OSBPL9 Oxysterol-binding protein, Equus caballus

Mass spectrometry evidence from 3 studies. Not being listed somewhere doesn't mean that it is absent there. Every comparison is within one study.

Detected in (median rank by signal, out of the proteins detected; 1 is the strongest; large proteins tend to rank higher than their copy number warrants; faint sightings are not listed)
myofibroblasts	rank 2000 of 3200 (1 study)
articular cartilage	rank 1900 of 3000 (1 study)
common digital extensor tendon	rank 2600 of 3800 (1 study)
superficial digital flexor tendon	rank 2900 of 4600 (1 study)
deep digital flexor tendon	rank 2700 of 3900 (1 study)